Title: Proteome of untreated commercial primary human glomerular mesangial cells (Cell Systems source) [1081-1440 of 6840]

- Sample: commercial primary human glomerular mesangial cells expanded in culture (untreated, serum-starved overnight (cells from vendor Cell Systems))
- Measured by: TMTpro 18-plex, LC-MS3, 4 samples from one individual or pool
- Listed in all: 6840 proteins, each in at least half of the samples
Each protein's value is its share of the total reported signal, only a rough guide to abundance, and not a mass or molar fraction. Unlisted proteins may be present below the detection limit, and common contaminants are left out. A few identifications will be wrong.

gene name,name,amount (ppm)
TRRAP,Transformation/transcription domain-associated protein,230
ZZEF1,Zinc finger ZZ-type and EF-hand domain-containing protein 1,230
EPB41L3,Band 4.1-like protein 3,230
TUBA4A,Tubulin alpha-4A chain,230
PTBP2,Polypyrimidine tract-binding protein 2,230
SUPT16H,FACT complex subunit SPT16,230
PHPT1,14 kDa phosphohistidine phosphatase,230
SLC25A3,Solute carrier family 25 member 3,230
CRABP2,Cellular retinoic acid-binding protein 2,230
PSMA5,Proteasome subunit alpha type-5,220
GAK,Cyclin-G-associated kinase,220
COPS4,COP9 signalosome complex subunit 4,220
SVIL,Supervillin,220
TIMM44,Mitochondrial import inner membrane translocase subunit TIM44,220
VPS45,Vacuolar protein sorting-associated protein 45,220
DNAJC8,DnaJ homolog subfamily C member 8,220
FBLIM1,Filamin-binding LIM protein 1,220
TP53I3,Quinone oxidoreductase PIG3,220
PHLDA3,Pleckstrin homology-like domain family A member 3,220
NDUFA9,"NADH dehydrogenase [ubiquinone] 1 alpha subcomplex subunit 9, mitochondrial",220
ATG7,Ubiquitin-like modifier-activating enzyme ATG7,220
CDC27,Cell division cycle protein 27 homolog,220
DLAT,"Dihydrolipoyllysine-residue acetyltransferase component of pyruvate dehydrogenase complex, mitochondrial",220
NAPG,Gamma-soluble NSF attachment protein,220
PSMB2,Proteasome subunit beta type-2,220
VPS11,Vacuolar protein sorting-associated protein 11 homolog,220
SMS,Spermine synthase,220
REXO2,"Oligoribonuclease, mitochondrial",220
PSME2,Proteasome activator complex subunit 2,220
PRPF40A,Pre-mRNA-processing factor 40 homolog A,220
MOV10,Helicase MOV-10,220
RPS18,Small ribosomal subunit protein uS13,220
PALS2,Protein PALS2,220
THOC3,THO complex subunit 3,220
COL11A1,Collagen alpha-1(XI) chain,220
SAFB,Scaffold attachment factor B1,220
UMPS,Uridine 5'-monophosphate synthase,220
SLC12A4,Solute carrier family 12 member 4,220
NCBP1,Nuclear cap-binding protein subunit 1,220
DBI,Acyl-CoA-binding protein,220
STIM1,Stromal interaction molecule 1,220
RPS23,Small ribosomal subunit protein uS12,220
H2AZ2,Histone H2A.V,220
REEP5,Receptor expression-enhancing protein 5,220
ARHGEF1,Rho guanine nucleotide exchange factor 1,220
TWF2,Twinfilin-2,220
NOP2,28S rRNA (cytosine(4447)-C(5))-methyltransferase,220
AP1M1,AP-1 complex subunit mu-1,220
G3BP2,Ras GTPase-activating protein-binding protein 2,220
SNTB1,Beta-1-syntrophin,220
PRKRA,Interferon-inducible double-stranded RNA-dependent protein kinase activator A,220
CORO1A,Coronin-1A,220
DCLK2,Serine/threonine-protein kinase DCLK2,220
IVD,"Isovaleryl-CoA dehydrogenase, mitochondrial",220
BTAF1,TATA-binding protein-associated factor 172,220
ARF4,ADP-ribosylation factor 4,220
EXOC1,Exocyst complex component 1,210
WDR11,WD repeat-containing protein 11,210
ERLIN2,Erlin-2,210
EFR3A,Protein EFR3 homolog A,210
TMEM119,Transmembrane protein 119,210
AFDN,Afadin,210
CD59,CD59 glycoprotein,210
PAPSS1,Bifunctional 3'-phosphoadenosine 5'-phosphosulfate synthase 1,210
TARDBP,TAR DNA-binding protein 43,210
MYO1D,Unconventional myosin-Id,210
MTAP,S-methyl-5'-thioadenosine phosphorylase,210
NPLOC4,Nuclear protein localization protein 4 homolog,210
FKBP5,Peptidyl-prolyl cis-trans isomerase FKBP5,210
NUFIP2,FMR1-interacting protein NUFIP2,210
LZTFL1,Leucine zipper transcription factor-like protein 1,210
TPM2,Tropomyosin beta chain,210
SLC25A11,Mitochondrial 2-oxoglutarate/malate carrier protein,210
SNX29,Sorting nexin-29,210
TBC1D8B,TBC1 domain family member 8B,210
ITSN1,Intersectin-1,210
LNPEP,Leucyl-cystinyl aminopeptidase,210
CDH2,Cadherin-2,210
PITPNB,Phosphatidylinositol transfer protein beta isoform,210
GNL3,Guanine nucleotide-binding protein-like 3,210
UGGT2,UDP-glucose:glycoprotein glucosyltransferase 2,210
FKBP11,Peptidyl-prolyl cis-trans isomerase FKBP11,210
EDC3,Enhancer of mRNA-decapping protein 3,210
NUDT5,ADP-sugar pyrophosphatase,210
DDX46,Probable ATP-dependent RNA helicase DDX46,210
EMC1,ER membrane protein complex subunit 1,210
DECR1,"2,4-dienoyl-CoA reductase [(3E)-enoyl-CoA-producing], mitochondrial",210
CYB5R2,NADH-cytochrome b5 reductase 2,210
COX4I1,"Cytochrome c oxidase subunit 4 isoform 1, mitochondrial",210
DDAH1,"N(G),N(G)-dimethylarginine dimethylaminohydrolase 1",210
IST1,IST1 homolog,210
TRIM25,E3 ubiquitin/ISG15 ligase TRIM25,210
NOLC1,Nucleolar and coiled-body phosphoprotein 1,210
PXN,Paxillin,210
AP3D1,AP-3 complex subunit delta-1,210
COL18A1,Collagen alpha-1(XVIII) chain,210
PALM2AKAP2,PALM2-AKAP2 fusion protein,210
CHMP1A,Charged multivesicular body protein 1a,210
RFTN1,Raftlin,210
CPT1A,"Carnitine O-palmitoyltransferase 1, liver isoform",210
CNOT9,CCR4-NOT transcription complex subunit 9,210
ANKFY1,Rabankyrin-5,210
UBR1,E3 ubiquitin-protein ligase UBR1,210
PTGFRN,Prostaglandin F2 receptor negative regulator,210
SNAP23,Synaptosomal-associated protein 23,210
U2AF2,Splicing factor U2AF 65 kDa subunit,210
NCOR2,Nuclear receptor corepressor 2,210
TMSB10,Thymosin beta-10,210
RPLP2,Large ribosomal subunit protein P2,210
CSNK1A1,Casein kinase I isoform alpha,210
RAB1A,Ras-related protein Rab-1A,210
SRPRB,Signal recognition particle receptor subunit beta,210
XPO5,Exportin-5,210
EXOC8,Exocyst complex component 8,210
LRSAM1,E3 ubiquitin-protein ligase LRSAM1,210
ZNF185,Zinc finger protein 185,210
PTGES2,Prostaglandin E synthase 2,210
SSBP1,"Single-stranded DNA-binding protein, mitochondrial",210
BICC1,Protein bicaudal C homolog 1,210
PFKM,"ATP-dependent 6-phosphofructokinase, muscle type",210
AP2A2,AP-2 complex subunit alpha-2,210
ERO1A,ERO1-like protein alpha,210
SUN1,SUN domain-containing protein 1,210
PSMD8,26S proteasome non-ATPase regulatory subunit 8,210
CDK6,Cyclin-dependent kinase 6,210
SAMHD1,Deoxynucleoside triphosphate triphosphohydrolase SAMHD1,200
PSMA4,Proteasome subunit alpha type-4,200
SH3KBP1,SH3 domain-containing kinase-binding protein 1,200
NID2,Nidogen-2,200
ARPC1B,Actin-related protein 2/3 complex subunit 1B,200
DGKA,Diacylglycerol kinase alpha,200
CBR3,Carbonyl reductase [NADPH] 3,200
FKBP15,FK506-binding protein 15,200
SUPT5H,Transcription elongation factor SPT5,200
FAM120B,Constitutive coactivator of peroxisome proliferator-activated receptor gamma,200
CYP20A1,Cytochrome P450 20A1,200
PCNP,PEST proteolytic signal-containing nuclear protein,200
PABPN1,Polyadenylate-binding protein 2,200
PLOD3,Multifunctional procollagen lysine hydroxylase and glycosyltransferase LH3,200
MON2,Protein MON2 homolog,200
HNRNPA0,Heterogeneous nuclear ribonucleoprotein A0,200
JAK1,Tyrosine-protein kinase JAK1,200
SAFB2,Scaffold attachment factor B2,200
ENAH,Protein enabled homolog,200
SPTLC1,Serine palmitoyltransferase 1,200
DDAH2,Putative hydrolase DDAH2,200
LIMS1,LIM and senescent cell antigen-like-containing domain protein 1,200
LRRFIP1,Leucine-rich repeat flightless-interacting protein 1,200
WASHC4,WASH complex subunit 4,200
ALDH4A1,"Delta-1-pyrroline-5-carboxylate dehydrogenase, mitochondrial",200
RNASEL,2-5A-dependent ribonuclease,200
TFG,Protein TFG,200
PTBP1,Polypyrimidine tract-binding protein 1,200
FNDC3A,Fibronectin type-III domain-containing protein 3A,200
TTC39C,Tetratricopeptide repeat protein 39C,200
ME1,NADP-dependent malic enzyme,200
GATD3B,"Putative glutamine amidotransferase-like class 1 domain-containing protein 3B, mitochondrial",200
VASN,Vasorin,200
KNTC1,Kinetochore-associated protein 1,200
CPNE3,Copine-3,200
CHMP2A,Charged multivesicular body protein 2a,200
RBM8A,RNA-binding protein 8A,200
AKT1,RAC-alpha serine/threonine-protein kinase,200
ERGIC1,Endoplasmic reticulum-Golgi intermediate compartment protein 1,200
VPS33B,Vacuolar protein sorting-associated protein 33B,200
RAB13,Ras-related protein Rab-13,200
RRAS2,Ras-related protein R-Ras2,200
TAX1BP1,Tax1-binding protein 1,200
CBR1,Carbonyl reductase [NADPH] 1,200
GGH,Gamma-glutamyl hydrolase,200
SEC24C,Protein transport protein Sec24C,200
MTCH1,Mitochondrial carrier homolog 1,200
DTYMK,Thymidylate kinase,200
ARPC1A,Actin-related protein 2/3 complex subunit 1A,200
SH3PXD2B,SH3 and PX domain-containing protein 2B,200
GTPBP4,GTP-binding protein 4,200
ERLIN1,Erlin-1,200
DRG1,Developmentally-regulated GTP-binding protein 1,200
USP15,Ubiquitin carboxyl-terminal hydrolase 15,200
MTDH,Protein LYRIC,200
CNTNAP1,Contactin-associated protein 1,200
DAB2,Disabled homolog 2,200
PLAA,Phospholipase A-2-activating protein,200
AIMP1,Aminoacyl tRNA synthase complex-interacting multifunctional protein 1,200
SELENBP1,Methanethiol oxidase,200
GOLGA5,Golgin subfamily A member 5,200
COX6C,Cytochrome c oxidase subunit 6C,200
GIGYF2,GRB10-interacting GYF protein 2,200
CTIF,CBP80/20-dependent translation initiation factor,200
NMD3,60S ribosomal export protein NMD3,200
NMT1,Glycylpeptide N-tetradecanoyltransferase 1,200
SYNE3,Nesprin-3,200
PNPT1,"Polyribonucleotide nucleotidyltransferase 1, mitochondrial",200
MAPRE1,Microtubule-associated protein RP/EB family member 1,200
TUBB6,Tubulin beta-6 chain,200
RPS6,Small ribosomal subunit protein eS6,200
SRM,Spermidine synthase,200
PLCB3,"1-phosphatidylinositol 4,5-bisphosphate phosphodiesterase beta-3",200
FAM3C,Protein FAM3C,190
ELOB,Elongin-B,190
TSFM,"Elongation factor Ts, mitochondrial",190
SCRIB,Protein scribble homolog,190
VPS35L,VPS35 endosomal protein-sorting factor-like,190
ACOT1,Acyl-coenzyme A thioesterase 1,190
PPP1R18,Phostensin,190
HEXB,Beta-hexosaminidase subunit beta,190
PFAS,Phosphoribosylformylglycinamidine synthase,190
ATP6V1H,V-type proton ATPase subunit H,190
PSMB4,Proteasome subunit beta type-4,190
MYDGF,Myeloid-derived growth factor,190
NAV1,Neuron navigator 1,190
MAT2B,Methionine adenosyltransferase 2 subunit beta,190
SRSF3,Serine/arginine-rich splicing factor 3,190
VBP1,Prefoldin subunit 3,190
UBE2K,Ubiquitin-conjugating enzyme E2 K,190
GSTK1,Glutathione S-transferase kappa 1,190
RIPK1,Receptor-interacting serine/threonine-protein kinase 1,190
HNRNPA3,Heterogeneous nuclear ribonucleoprotein A3,190
TIMP3,Metalloproteinase inhibitor 3,190
ANP32B,Acidic leucine-rich nuclear phosphoprotein 32 family member B,190
ANXA3,Annexin A3,190
DPP9,Dipeptidyl peptidase 9,190
PCID2,PCI domain-containing protein 2,190
H2AX,Histone H2AX,190
XRN1,5'-3' exoribonuclease 1,190
DIP2B,Disco-interacting protein 2 homolog B,190
AKT2,RAC-beta serine/threonine-protein kinase,190
VAT1,Synaptic vesicle membrane protein VAT-1 homolog,190
LTN1,E3 ubiquitin-protein ligase listerin,190
COPS2,COP9 signalosome complex subunit 2,190
BLMH,Bleomycin hydrolase,190
PUS7,Pseudouridylate synthase 7 homolog,190
CZIB,CXXC motif containing zinc binding protein,190
CCZ1B,Vacuolar fusion protein CCZ1 homolog B,190
TUBB,Tubulin beta chain,190
PNPLA6,Patatin-like phospholipase domain-containing protein 6,190
CRYAB,Alpha-crystallin B chain,190
SRP14,Signal recognition particle 14 kDa protein,190
PPP1R9B,Neurabin-2,190
NFIC,Nuclear factor 1 C-type,190
PCBP2,Poly(rC)-binding protein 2,190
REPS1,RalBP1-associated Eps domain-containing protein 1,190
PARVA,Alpha-parvin,190
HMGCL,"Hydroxymethylglutaryl-CoA lyase, mitochondrial",190
NUP160,Nuclear pore complex protein Nup160,190
DOCK11,Dedicator of cytokinesis protein 11,190
ACBD3,Golgi resident protein GCP60,190
XRN2,5'-3' exoribonuclease 2,190
NEDD8,Ubiquitin-like protein NEDD8,190
DNAJA1,DnaJ homolog subfamily A member 1,190
CDH11,Cadherin-11,190
TBCE,Tubulin-specific chaperone E,190
SCPEP1,Retinoid-inducible serine carboxypeptidase,190
ABCC4,ATP-binding cassette sub-family C member 4,190
USP8,Ubiquitin carboxyl-terminal hydrolase 8,190
SDF4,45 kDa calcium-binding protein,190
EIF3F,Eukaryotic translation initiation factor 3 subunit F,190
TAF15,TATA-binding protein-associated factor 2N,190
RPL36,Large ribosomal subunit protein eL36,190
CLTA,Clathrin light chain A,180
COG7,Conserved oligomeric Golgi complex subunit 7,180
ITGA4,Integrin alpha-4,180
MCM2,DNA replication licensing factor MCM2,180
PSMG2,Proteasome assembly chaperone 2,180
ACTR1A,Alpha-centractin,180
CC2D1A,Coiled-coil and C2 domain-containing protein 1A,180
WDR36,WD repeat-containing protein 36,180
PSMD14,26S proteasome non-ATPase regulatory subunit 14,180
EXOC3,Exocyst complex component 3,180
IMPA1,Inositol monophosphatase 1,180
MCM3,DNA replication licensing factor MCM3,180
DRG2,Developmentally-regulated GTP-binding protein 2,180
STOM,Stomatin,180
CNBP,CCHC-type zinc finger nucleic acid binding protein,180
HSDL2,Hydroxysteroid dehydrogenase-like protein 2,180
PTPA,Serine/threonine-protein phosphatase 2A activator,180
FUCA2,Plasma alpha-L-fucosidase,180
MCM4,DNA replication licensing factor MCM4,180
STAT6,Signal transducer and activator of transcription 6,180
PSMD9,26S proteasome non-ATPase regulatory subunit 9,180
H2BC18,Histone H2B type 2-F,180
MCAM,Cell surface glycoprotein MUC18,180
CACYBP,Calcyclin-binding protein,180
EEF1E1,Eukaryotic translation elongation factor 1 epsilon-1,180
CUL7,Cullin-7,180
HPRT1,Hypoxanthine-guanine phosphoribosyltransferase,180
SGCE,Epsilon-sarcoglycan,180
HEATR5A,HEAT repeat-containing protein 5A,180
CMAS,N-acylneuraminate cytidylyltransferase,180
SEC24A,Protein transport protein Sec24A,180
VDAC3,Non-selective voltage-gated ion channel VDAC3,180
INF2,Inverted formin-2,180
CYRIB,CYFIP-related Rac1 interactor B,180
SCRN1,Secernin-1,180
RNF40,E3 ubiquitin-protein ligase BRE1B,180
EML2,Echinoderm microtubule-associated protein-like 2,180
ANO6,Anoctamin-6,180
RPS17,Small ribosomal subunit protein eS17,180
USP48,Ubiquitin carboxyl-terminal hydrolase 48,180
NUB1,NEDD8 ultimate buster 1,180
ZMPSTE24,CAAX prenyl protease 1 homolog,180
MTCL1,Microtubule cross-linking factor 1,180
EDF1,Endothelial differentiation-related factor 1,180
PIK3C2A,Phosphatidylinositol 4-phosphate 3-kinase C2 domain-containing subunit alpha,180
CCAR1,Cell division cycle and apoptosis regulator protein 1,180
MOGS,Mannosyl-oligosaccharide glucosidase,180
COPS3,COP9 signalosome complex subunit 3,180
PDS5A,Sister chromatid cohesion protein PDS5 homolog A,180
MYL6,Myosin light polypeptide 6,180
USP39,Ubiquitin carboxyl-terminal hydrolase 39,180
FARSA,Phenylalanine--tRNA ligase alpha subunit,180
PPM1A,Protein phosphatase 1A,180
TSR1,Pre-rRNA-processing protein TSR1 homolog,180
TGFB1I1,Transforming growth factor beta-1-induced transcript 1 protein,180
HADH,"Hydroxyacyl-coenzyme A dehydrogenase, mitochondrial",180
RASA1,Ras GTPase-activating protein 1,180
RTN4,Reticulon-4,180
CPSF7,Cleavage and polyadenylation specificity factor subunit 7,180
GRN,Progranulin,180
COL16A1,Collagen alpha-1(XVI) chain,180
CARM1,Histone-arginine methyltransferase CARM1,180
PBRM1,Protein polybromo-1,180
PEX14,Peroxisomal membrane protein PEX14,180
TXNL1,Thioredoxin-like protein 1,180
SPART,Spartin,180
VAPA,Vesicle-associated membrane protein-associated protein A,180
EHHADH,Peroxisomal bifunctional enzyme,180
SNRPA,U1 small nuclear ribonucleoprotein A,180
VPS50,Syndetin,180
BAG2,BAG family molecular chaperone regulator 2,180
GPSM1,G-protein-signaling modulator 1,180
PRRC2A,Protein PRRC2A,180
TRIP6,Thyroid receptor-interacting protein 6,180
EHBP1L1,EH domain-binding protein 1-like protein 1,180
MAN2A1,Alpha-mannosidase 2,180
IGFBP5,Insulin-like growth factor-binding protein 5,180
GGCT,Gamma-glutamylcyclotransferase,180
ADAM9,Disintegrin and metalloproteinase domain-containing protein 9,180
DCTN4,Dynactin subunit 4,180
TSN,Translin,180
POR,NADPH--cytochrome P450 reductase,180
MTA2,Metastasis-associated protein MTA2,180
TSNAX,Translin-associated protein X,180
BLVRB,Flavin reductase (NADPH),180
ARHGAP12,Rho GTPase-activating protein 12,180
GOLGA2,Golgin subfamily A member 2,180
PSMB6,Proteasome subunit beta type-6,180
ACAP2,"Arf-GAP with coiled-coil, ANK repeat and PH domain-containing protein 2",170
TBC1D2B,TBC1 domain family member 2B,170
BZW2,eIF5-mimic protein 1,170
PMPCB,Mitochondrial-processing peptidase subunit beta,170
PGRMC2,Membrane-associated progesterone receptor component 2,170
LAMA4,Laminin subunit alpha-4,170
NEDD1,Protein NEDD1,170
TMTC3,Protein O-mannosyl-transferase TMTC3,170
MSH6,DNA mismatch repair protein Msh6,170
DKC1,H/ACA ribonucleoprotein complex subunit DKC1,170
WDR33,pre-mRNA 3' end processing protein WDR33,170
DYNC1LI2,Cytoplasmic dynein 1 light intermediate chain 2,170
METTL3,N(6)-adenosine-methyltransferase catalytic subunit METTL3,170